## pntB (NAD(P) transhydrogenase subunit beta) in Pseudomonas putida [Q88RH4]

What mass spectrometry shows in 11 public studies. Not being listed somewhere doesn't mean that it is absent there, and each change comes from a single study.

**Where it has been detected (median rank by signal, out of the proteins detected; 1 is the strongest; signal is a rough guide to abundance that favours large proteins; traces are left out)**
cultured cells	no. 950 of 2000 (11 studies, middle half 790 to 1200)

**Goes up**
Pseudomonas putida KT2440 wild-type strain cultures; acetate vs glucose as carbon source: 3.3× (n=3)
Pseudomonas putida KT2440 isoprenol-producing CRISPRi strains; CRISPRi of PP_0812, PP_4189 vs control strain: 6.7× (n=3)
Pseudomonas putida KT2440 isoprenol-producing CRISPRi strains; CRISPRi of PP_0813, PP_0814, PP_1769 vs control strain: 4.6× (n=3)
Pseudomonas putida KT2440 isoprenol-producing CRISPRi strains; CRISPRi of PP_0813, PP_0814 vs control strain: 4× (n=3)
Pseudomonas putida KT2440 CRISPRi strains engineered for isoprenol production; CRISPRi PP_0368+PP_0528+PP_0812 vs control strain: 26× (n=3)
Pseudomonas putida KT2440 CRISPRi strains engineered for isoprenol production; CRISPRi PP_0368+PP_0751+PP_0812+PP_0815 vs control strain: 3.3× (n=3)
Pseudomonas putida KT2440 CRISPRi strains engineered for isoprenol production; CRISPRi PP_0368+PP_0751+PP_0812 vs control strain: 9.2× (n=3)
Pseudomonas putida KT2440 CRISPRi strains engineered for isoprenol production; CRISPRi PP_0368+PP_0751+PP_0813 vs control strain: 7.2× (n=3); this study has 15 more such comparisons

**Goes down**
engineered Pseudomonas putida KT2440 strain grown in M9 minimal medium; p-coumarate added to D-alanine and L-malate vs D-alanine and L-malate alone: 3.7× (n=3)
Pseudomonas putida KT2440 strain HGL0496 cultured in M9 glucose medium; isoprenol vs no isoprenol: 4.4× (n=3)
Pseudomonas putida KT2440 strain HGL0500 cultured in M9 glucose medium; isoprenol vs no isoprenol: 4.3× (n=3)
Pseudomonas putida KT2440 strain HGL0638 cultured in M9 glucose medium; isoprenol vs no isoprenol: 3× (n=3)
Pseudomonas putida KT2440 strain HGL0640 cultured in M9 glucose medium; isoprenol vs no isoprenol: 4.3× (n=3)
Pseudomonas putida KT2440 wild-type cells carrying plasmid pTE518; 2 g/L isoprenol vs glucose: 2.6× (n=2)